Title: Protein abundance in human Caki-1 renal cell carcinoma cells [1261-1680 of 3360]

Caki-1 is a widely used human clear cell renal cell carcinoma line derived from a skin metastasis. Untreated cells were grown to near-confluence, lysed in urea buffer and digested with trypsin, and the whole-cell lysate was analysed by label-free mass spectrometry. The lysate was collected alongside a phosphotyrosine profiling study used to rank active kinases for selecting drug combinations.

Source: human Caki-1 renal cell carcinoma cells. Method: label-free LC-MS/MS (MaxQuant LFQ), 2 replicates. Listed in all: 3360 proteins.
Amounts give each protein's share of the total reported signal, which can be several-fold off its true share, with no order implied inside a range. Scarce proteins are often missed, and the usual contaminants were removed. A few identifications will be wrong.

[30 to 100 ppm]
gene name	description
AAMP	Angio-associated migratory cell protein
ABHD10	Palmitoyl-protein thioesterase ABHD10, mitochondrial
ABHD14B	Putative protein-lysine deacylase ABHD14B
ABI1	Abl interactor 1
ACACA	Acetyl-CoA carboxylase 1
ACO1/PDE2A	Cytoplasmic aconitate hydratase
ADD1	Alpha-adducin
ADI1	Acireductone dioxygenase
ADPRS	ADP-ribosylhydrolase ARH3
AFAP1L2	Actin filament-associated protein 1-like 2
AFG3L2	Mitochondrial inner membrane m-AAA protease component AFG3L2
AGFG1	Arf-GAP domain and FG repeat-containing protein 1
AGPS	Alkyldihydroxyacetonephosphate synthase, peroxisomal
AHCYL1/AHCYL2	S-adenosylhomocysteine hydrolase-like protein 1
AIP	AH receptor-interacting protein
AK4	Adenylate kinase 4, mitochondrial
ANLN	Anillin
AP1B1	AP-1 complex subunit beta-1
AP1M1	AP-1 complex subunit mu-1
AP2A2	AP-2 complex subunit alpha-2
AP3B1/AP3B2	AP-3 complex subunit beta-1
AP3D1	AP-3 complex subunit delta-1
APBB1IP	Amyloid beta A4 precursor protein-binding family B member 1-interacting protein
APMAP	Adipocyte plasma membrane-associated protein
ARF6	ADP-ribosylation factor 6
ARHGEF1	Rho guanine nucleotide exchange factor 1
ARPC5L	Actin-related protein 2/3 complex subunit 5-like protein
ASPH	Aspartyl/asparaginyl beta-hydroxylase
ATL3	Atlastin-3
ATP2B1/ATP2B3	Plasma membrane calcium-transporting ATPase 1
ATP5MG	ATP synthase F(0) complex subunit g, mitochondrial
ATP6V1C1	V-type proton ATPase subunit C 1
BAG2	BAG family molecular chaperone regulator 2
BCAR1	Breast cancer anti-estrogen resistance protein 1
BID	BH3-interacting domain death agonist
BIN1	Myc box-dependent-interacting protein 1
BLMH	Bleomycin hydrolase
BLVRA	Biliverdin reductase A
BMS1	Ribosome biogenesis protein BMS1 homolog
BOP1	Ribosome biogenesis protein BOP1
BTF3L4	Transcription factor BTF3 homolog 4
BYSL	Bystin
CAB39	Calcium-binding protein 39
CAP2	Adenylyl cyclase-associated protein 2
CARHSP1	Calcium-regulated heat-stable protein 1
CARM1	Histone-arginine methyltransferase CARM1
CAVIN3	Caveolae-associated protein 3
CBFB	Core-binding factor subunit beta
CCDC124	Coiled-coil domain-containing protein 124
CCDC6	Coiled-coil domain-containing protein 6
CCN1	CCN family member 1
CDK2	Cyclin-dependent kinase 2
CDK4	Cyclin-dependent kinase 4
CFAP20	Cilia- and flagella-associated protein 20
CHERP	Calcium homeostasis endoplasmic reticulum protein
CIAO2B	Cytosolic iron-sulfur assembly component 2B
CIRBP	Cold-inducible RNA-binding protein
CLNS1A	Methylosome subunit pICln
CLTB	Clathrin light chain B
CMAS	N-acylneuraminate cytidylyltransferase
CNOT1	CCR4-NOT transcription complex subunit 1
COA7	Cytochrome c oxidase assembly factor 7
COMT	Catechol O-methyltransferase
COPG2	Coatomer subunit gamma-2
COPS2	COP9 signalosome complex subunit 2
COPS6	COP9 signalosome complex subunit 6
COX6A1	Cytochrome c oxidase subunit 6A1, mitochondrial
COX6C	Cytochrome c oxidase subunit 6C
CPSF3	Cleavage and polyadenylation specificity factor subunit 3
CPSF7	Cleavage and polyadenylation specificity factor subunit 7
CRK	Adapter molecule crk
CRKL	Crk-like protein
CSTF1	Cleavage stimulation factor subunit 1
CSTF2T	Cleavage stimulation factor subunit 2 tau variant
CTSC	Dipeptidyl peptidase 1
CUL3	Cullin-3
CUL4B	Cullin-4B
CWF19L1	CWF19-like protein 1
CYB5A	Cytochrome b5
CYC1	Cytochrome c1, heme protein, mitochondrial
CYRIA	CYFIP-related Rac1 interactor A
CZIB	CXXC motif containing zinc binding protein
DCAF1	DDB1- and CUL4-associated factor 1
DCAF12L1/DCAF12L2	DDB1- and CUL4-associated factor 12-like protein 1
DCTD	Deoxycytidylate deaminase
DDX23	Probable ATP-dependent RNA helicase DDX23
DECR1	2,4-dienoyl-CoA reductase [(3E)-enoyl-CoA-producing], mitochondrial
DFFA	DNA fragmentation factor subunit alpha
DIS3	Exosome complex exonuclease RRP44
DLAT	Dihydrolipoyllysine-residue acetyltransferase component of pyruvate dehydrogenase complex, mitochondrial
DNAJB11	DnaJ homolog subfamily B member 11
DNAJB6/DNAJB3/DNAJB8/…	DnaJ homolog subfamily B member 6
DNAJC2	DnaJ homolog subfamily C member 2
DNPEP	Aspartyl aminopeptidase
DRG1	Developmentally-regulated GTP-binding protein 1
DUSP3	Dual specificity protein phosphatase 3
DYNC1LI1	Cytoplasmic dynein 1 light intermediate chain 1
DYNLL2	Dynein light chain 2, cytoplasmic
DYNLT1	Dynein light chain Tctex-type 1
ECH1	Delta(3,5)-Delta(2,4)-dienoyl-CoA isomerase, mitochondrial
ECI2	Enoyl-CoA delta isomerase 2
ECPAS	Proteasome adapter and scaffold protein ECM29
EDF1	Endothelial differentiation-related factor 1
EEF1E1	Eukaryotic translation elongation factor 1 epsilon-1
EIF2AK2	Interferon-induced, double-stranded RNA-activated protein kinase
EIF2B1	Translation initiation factor eIF2B subunit alpha
ELAC2	Zinc phosphodiesterase ELAC protein 2
EMC1	ER membrane protein complex subunit 1
EMD	Emerin
EMG1	Ribosomal RNA small subunit methyltransferase NEP1
EML4	Echinoderm microtubule-associated protein-like 4
ENSA	Alpha-endosulfine
ERAP1	Endoplasmic reticulum aminopeptidase 1
ERLIN2	Erlin-2
ERP44	Endoplasmic reticulum resident protein 44
ESYT2	Extended synaptotagmin-2
F11R	Junctional adhesion molecule A
FAH	Fumarylacetoacetase
FAM120A/FAM120C/FAM120A2P	Constitutive coactivator of PPAR-gamma-like protein 1
FAM136A	Protein FAM136A
FAM98A	Protein FAM98A
FAM98B	Protein FAM98B
FKBP10	Peptidyl-prolyl cis-trans isomerase FKBP10
FLII	Protein flightless-1 homolog
FTH1	Ferritin heavy chain
GALE	UDP-glucose 4-epimerase
GALNT2	Polypeptide N-acetylgalactosaminyltransferase 2
GAR1	H/ACA ribonucleoprotein complex subunit 1
GATAD2A	Transcriptional repressor p66-alpha
GCLM	Glutamate--cysteine ligase regulatory subunit
GCSH	Glycine cleavage system H protein, mitochondrial
GDI1	Rab GDP dissociation inhibitor alpha
GFUS	GDP-L-fucose synthase
GIPC1/GIPC3	PDZ domain-containing protein GIPC1
GLOD4	Glyoxalase domain-containing protein 4
GLRX	Glutaredoxin-1
GMFB	Glia maturation factor beta
GNAS/GNAL	Guanine nucleotide-binding protein G(s) subunit alpha isoforms short
GNL3	Guanine nucleotide-binding protein-like 3
GNPNAT1	Glucosamine 6-phosphate N-acetyltransferase
GOLGA3	Golgin subfamily A member 3
GORASP2	Golgi reassembly-stacking protein 2
GPATCH4	G patch domain-containing protein 4
GPD2	Glycerol-3-phosphate dehydrogenase, mitochondrial
GPS1	COP9 signalosome complex subunit 1
GRHPR	Glyoxylate reductase/hydroxypyruvate reductase
GRWD1	Glutamate-rich WD repeat-containing protein 1
GYS1/GYS2	Glycogen [starch] synthase, muscle
H1-4	Histone H1.4
HBS1L	HBS1-like protein
HEXB	Beta-hexosaminidase subunit beta
HM13	Signal peptide peptidase
HMGN2/HMGN3	Non-histone chromosomal protein HMG-17
HMGN5	High mobility group nucleosome-binding domain-containing protein 5
HP1BP3	Heterochromatin protein 1-binding protein 3
HPCAL1/HPCA	Hippocalcin-like protein 1
HSBP1	Heat shock factor-binding protein 1
HSDL2	Hydroxysteroid dehydrogenase-like protein 2
HSPA14	Heat shock 70 kDa protein 14
HTATSF1	17S U2 SnRNP complex component HTATSF1
IDH3B	Isocitrate dehydrogenase [NAD] subunit beta, mitochondrial
IGBP1	Immunoglobulin-binding protein 1
IK	Protein Red
IMPDH1	Inosine-5'-monophosphate dehydrogenase 1
IPO4	Importin-4
ITPA	Inosine triphosphate pyrophosphatase
KIF11	Kinesin-like protein KIF11
KIF23	Kinesin-like protein KIF23
KIFBP	KIF-binding protein
KIFC1	Kinesin-like protein KIFC1
KPNA3	Importin subunit alpha-4
LARP1/LARP1B	La-related protein 1
LARP4	La-related protein 4
LAS1L	Ribosomal biogenesis protein LAS1L
LETM1	Mitochondrial proton/calcium exchanger protein
LIN7C/LIN7B	Protein lin-7 homolog C
LSM2	U6 snRNA-associated Sm-like protein LSm2
LSM3	U6 snRNA-associated Sm-like protein LSm3
LSM4	U6 snRNA-associated Sm-like protein LSm4
LSM8	U6 snRNA-associated Sm-like protein LSm8
LUC7L3	Luc7-like protein 3
MAGED2/TRO	Melanoma-associated antigen D2
MANF	Mesencephalic astrocyte-derived neurotrophic factor
MBNL1/MBNL3	Muscleblind-like protein 1
MCCC2	Methylcrotonoyl-CoA carboxylase beta chain, mitochondrial
MEMO1	Protein MEMO1
MESD	LRP chaperone MESD
MGST1	Microsomal glutathione S-transferase 1
MGST3	Glutathione S-transferase 3, mitochondrial
MIX23	Protein MIX23
MLEC	Malectin
MMS19	MMS19 nucleotide excision repair protein homolog
MRPL15	Large ribosomal subunit protein uL15m
MRPS22	Small ribosomal subunit protein mS22
MRPS7	Small ribosomal subunit protein uS7m
MT-CO2	Cytochrome c oxidase subunit 2
MTREX	Exosome RNA helicase MTR4
MYCBP	c-Myc-binding protein
MYLK	Myosin light chain kinase, smooth muscle
MYO6	Unconventional myosin-VI
NAXE	NAD(P)H-hydrate epimerase
NCAPG	Condensin complex subunit 3
NCAPH	Condensin complex subunit 2
NCKAP1/NCKAP1L	Nck-associated protein 1
NDUFA4	Cytochrome c oxidase subunit NDUFA4
NDUFAB1	Acyl carrier protein, mitochondrial
NDUFB10	NADH dehydrogenase [ubiquinone] 1 beta subcomplex subunit 10
NDUFS3	NADH dehydrogenase [ubiquinone] iron-sulfur protein 3, mitochondrial
NEDD4	E3 ubiquitin-protein ligase NEDD4
NFKB2	Nuclear factor NF-kappa-B p100 subunit
NHP2	H/ACA ribonucleoprotein complex subunit 2
NIFK	MKI67 FHA domain-interacting nucleolar phosphoprotein
NOL6	Nucleolar protein 6
NOP14	Nucleolar protein 14
NOSIP	Nitric oxide synthase-interacting protein
NPC2	NPC intracellular cholesterol transporter 2
NPM3	Nucleoplasmin-3
NPTN	Neuroplastin
NRAS	GTPase NRas
NRP1	Neuropilin-1
NT5DC1	5'-nucleotidase domain-containing protein 1
NUFIP2	FMR1-interacting protein NUFIP2
NUP107	Nuclear pore complex protein Nup107
NUP133	Nuclear pore complex protein Nup133
NUP153	Nuclear pore complex protein Nup153
NUP37	Nucleoporin Nup37
NUP43	Nucleoporin Nup43
NUP50	Nuclear pore complex protein Nup50
NUP54	Nucleoporin p54
NUP98	Nuclear pore complex protein Nup98-Nup96
NXN	Nucleoredoxin
OGA	Protein O-GlcNAcase
OGDH/OGDHL	2-oxoglutarate dehydrogenase complex component E1
OGT	UDP-N-acetylglucosamine--peptide N-acetylglucosaminyltransferase 110 kDa subunit
OPA1	Dynamin-like GTPase OPA1, mitochondrial
P3H1	Prolyl 3-hydroxylase 1
P4HA2	Prolyl 4-hydroxylase subunit alpha-2
PAFAH1B2	Platelet-activating factor acetylhydrolase IB subunit alpha2
PAIP1	Polyadenylate-binding protein-interacting protein 1
PAIP2	Polyadenylate-binding protein-interacting protein 2
PALM2AKAP2	PALM2-AKAP2 fusion protein
PAPSS1	Bifunctional 3'-phosphoadenosine 5'-phosphosulfate synthase 1
PARP4	Protein mono-ADP-ribosyltransferase PARP4
PARVA	Alpha-parvin
PAWR	PRKC apoptosis WT1 regulator protein
PAX8/PAX5	Paired box protein Pax-8
PBDC1	Protein PBDC1
PBK	Lymphokine-activated killer T-cell-originated protein kinase
PCNP	PEST proteolytic signal-containing nuclear protein
PCYT1A/PCYT1B	Choline-phosphate cytidylyltransferase A
PDAP1	28 kDa heat- and acid-stable phosphoprotein
PDCD10	Programmed cell death protein 10
PDCD11	Protein RRP5 homolog
PDHA1/PDHA2	Pyruvate dehydrogenase E1 component subunit alpha, somatic form, mitochondrial
PDP1	[Pyruvate dehydrogenase [acetyl-transferring]]-phosphatase 1, mitochondrial
PDS5A	Sister chromatid cohesion protein PDS5 homolog A
PDXDC1/PDXDC2P	Pyridoxal-dependent decarboxylase domain-containing protein 1
PEG10	Retrotransposon-derived protein PEG10
PGM3	Phosphoacetylglucosamine mutase
PGP	Glycerol-3-phosphate phosphatase
PHPT1	14 kDa phosphohistidine phosphatase
PIN1/PIN1P1	Peptidyl-prolyl cis-trans isomerase NIMA-interacting 1
PLOD3	Multifunctional procollagen lysine hydroxylase and glycosyltransferase LH3
PLRG1	Pleiotropic regulator 1
PLS1	Plastin-1
PMM2	Phosphomannomutase 2
PMPCA	Mitochondrial-processing peptidase subunit alpha
PMPCB	Mitochondrial-processing peptidase subunit beta
PNPO	Pyridoxine-5'-phosphate oxidase
POFUT1	GDP-fucose protein O-fucosyltransferase 1
POLR1C	DNA-directed RNA polymerases I and III subunit RPAC1
POP1	Ribonucleases P/MRP protein subunit POP1
PPA2	Inorganic pyrophosphatase 2, mitochondrial
PPFIBP1	Liprin-beta-1
PPID	Peptidyl-prolyl cis-trans isomerase D
PPIE	Peptidyl-prolyl cis-trans isomerase E
PPIL1	Peptidyl-prolyl cis-trans isomerase-like 1
PPM1H	Protein phosphatase 1H
PPP1R7	Protein phosphatase 1 regulatory subunit 7
PPP2R2A/PPP2R2C/PPP2R2B	Serine/threonine-protein phosphatase 2A 55 kDa regulatory subunit B alpha isoform
PPP6C	Serine/threonine-protein phosphatase 6 catalytic subunit
PPP6R3	Serine/threonine-protein phosphatase 6 regulatory subunit 3
PPT1	Palmitoyl-protein thioesterase 1
PQBP1	Polyglutamine-binding protein 1
PREP	Prolyl endopeptidase
PRKCI	Protein kinase C iota type
PRPF4	U4/U6 small nuclear ribonucleoprotein Prp4
PRPF40A/PRPF40B	Pre-mRNA-processing factor 40 homolog A
PSIP1	PC4 and SFRS1-interacting protein
PSMB8	Proteasome subunit beta type-8
PSME3IP1	PSME3-interacting protein
PSMG1	Proteasome assembly chaperone 1
PSMG2	Proteasome assembly chaperone 2
PTPN11	Tyrosine-protein phosphatase non-receptor type 11
PTRH2	Peptidyl-tRNA hydrolase 2, mitochondrial
PXN	Paxillin
PYCR1	Pyrroline-5-carboxylate reductase 1, mitochondrial
PYCR2	Pyrroline-5-carboxylate reductase 2
PYCR3	Pyrroline-5-carboxylate reductase 3
PYM1	Partner of Y14 and mago
QKI	KH domain-containing RNA-binding protein QKI
RAB35	Ras-related protein Rab-35
RACGAP1	Rac GTPase-activating protein 1
RAD18	E3 ubiquitin-protein ligase RAD18
RALB	Ras-related protein Ral-B
RAP1GDS1	Rap1 GTPase-GDP dissociation stimulator 1
RAVER1	Ribonucleoprotein PTB-binding 1
RBM17	Splicing factor 45
RBM28	RNA-binding protein 28
RBX1	E3 ubiquitin-protein ligase RBX1
RCN2	Reticulocalbin-2
REXO2	Oligoribonuclease, mitochondrial
RFC5	Replication factor C subunit 5
RNF20	E3 ubiquitin-protein ligase BRE1A
RNF213	E3 ubiquitin-protein ligase RNF213
RNMT	mRNA cap guanine-N(7) methyltransferase
RO60	RNA-binding protein RO60
RPA2	Replication protein A 32 kDa subunit
RPA3	Replication protein A 14 kDa subunit
RPAP3	RNA polymerase II-associated protein 3
RPF2	Ribosome production factor 2 homolog
RRAS2	Ras-related protein R-Ras2
RRP1	Ribosomal RNA processing protein 1 homolog A
RRS1	Ribosome biogenesis regulatory protein homolog
RSU1	Ras suppressor protein 1
SAA1/SAA2	Serum amyloid A-1 protein
SART1	U4/U6.U5 tri-snRNP-associated protein 1
SCEL	Sciellin
SCFD1	Sec1 family domain-containing protein 1
SDC4	Syndecan-4
SDHB	Succinate dehydrogenase [ubiquinone] iron-sulfur subunit, mitochondrial
SEC23A	Protein transport protein Sec23A
SEC61A1/SEC61A2	Protein transport protein Sec61 subunit alpha isoform 1
SEC61B	Protein transport protein Sec61 subunit beta
SEPHS1	Selenide, water dikinase 1
SF3A2	Splicing factor 3A subunit 2
SFN	14-3-3 protein sigma
SFXN1	Sideroflexin-1
SH3BGRL	Adapter SH3BGRL
SHC1/SHC2	SHC-transforming protein 1
SHTN1	Shootin-1
SLC16A3	Monocarboxylate transporter 4
SLC1A5	Neutral amino acid transporter B(0)
SLC25A11	Mitochondrial 2-oxoglutarate/malate carrier protein
SLC25A13	Electrogenic aspartate/glutamate antiporter SLC25A13, mitochondrial
SLC25A24	Mitochondrial adenyl nucleotide antiporter SLC25A24
SLK	STE20-like serine/threonine-protein kinase
SMARCC1	SWI/SNF complex subunit SMARCC1
SMCHD1	Structural maintenance of chromosomes flexible hinge domain-containing protein 1
SMNDC1	Survival of motor neuron-related-splicing factor 30
SMU1	WD40 repeat-containing protein SMU1
SNRPB2	U2 small nuclear ribonucleoprotein B''
SNW1	SNW domain-containing protein 1
SNX1	Sorting nexin-1
SNX12	Sorting nexin-12
SNX6/SNX32	Sorting nexin-6
SOAT1	Sterol O-acyltransferase 1
SON	Protein SON
SP100/SP140L	Nuclear autoantigen Sp-100
SPART	Spartin
SPCS2	Signal peptidase complex subunit 2
SRPK1	SRSF protein kinase 1
SRPRB	Signal recognition particle receptor subunit beta
SRRM1	Serine/arginine repetitive matrix protein 1
STOM	Stomatin
STOML2	Stomatin-like protein 2, mitochondrial
STT3A	Dolichyl-diphosphooligosaccharide--protein glycosyltransferase subunit STT3A
STUB1	E3 ubiquitin-protein ligase CHIP
SUCLG1	Succinate--CoA ligase [ADP/GDP-forming] subunit alpha, mitochondrial
SYAP1	Synapse-associated protein 1
TACC3	Transforming acidic coiled-coil-containing protein 3
TACO1	Translational activator of cytochrome c oxidase 1
TAGLN	Transgelin
TBCB	Tubulin-folding cofactor B
TBCE	Tubulin-specific chaperone E
TECR	Very-long-chain enoyl-CoA reductase
THOP1	Thimet oligopeptidase
THUMPD1	THUMP domain-containing protein 1
TIAL1	Nucleolysin TIAR
TICAM2/TMED7	TIR domain-containing adapter molecule 2
TIGAR	Fructose-2,6-bisphosphatase TIGAR
TIMM44	Mitochondrial import inner membrane translocase subunit TIM44
TIMM50	Mitochondrial import inner membrane translocase subunit TIM50
TMEM165	Putative divalent cation/proton antiporter TMEM165
TMEM33	Transmembrane protein 33
TOR1AIP1	Torsin-1A-interacting protein 1
TRIP13	Pachytene checkpoint protein 2 homolog
TSNAX	Translin-associated protein X
TSR1	Pre-rRNA-processing protein TSR1 homolog
TUBG1/TUBG2	Tubulin gamma-1 chain
TXNDC9	Thioredoxin domain-containing protein 9
UBA3	NEDD8-activating enzyme E1 catalytic subunit
UBE2D3	Ubiquitin-conjugating enzyme E2 D3
UBE2O	(E3-independent) E2 ubiquitin-conjugating enzyme
UBLCP1	Ubiquitin-like domain-containing CTD phosphatase 1
UCK2/UCK1	Uridine-cytidine kinase 2
UFC1	Ubiquitin-fold modifier-conjugating enzyme 1
UGGT1/UGGT2	UDP-glucose:glycoprotein glucosyltransferase 1
UNC45A	Protein unc-45 homolog A
UQCRB	Cytochrome b-c1 complex subunit 7
UQCRH	Cytochrome b-c1 complex subunit 6, mitochondrial
USP15	Ubiquitin carboxyl-terminal hydrolase 15
USP39	Ubiquitin carboxyl-terminal hydrolase 39
VAPB	Vesicle-associated membrane protein-associated protein B/C
VCAN	Versican core protein
VPS4A/FIGNL1	Vacuolar protein sorting-associated protein 4A
VPS4B	Vacuolar protein sorting-associated protein 4B
WBP11	WW domain-binding protein 11
WDFY1	WD repeat and FYVE domain-containing protein 1
WDR12	Ribosome biogenesis protein WDR12
WDR5	WD repeat-containing protein 5
WDR82	WD repeat-containing protein 82
XPO5	Exportin-5
YAP1	Transcriptional coactivator YAP1
YKT6	Synaptobrevin homolog YKT6
YTHDF2	YTH domain-containing family protein 2
YTHDF3	YTH domain-containing family protein 3
ZC3H15	Zinc finger CCCH domain-containing protein 15
ZNF326	DBIRD complex subunit ZNF326
ZNRD2	Protein ZNRD2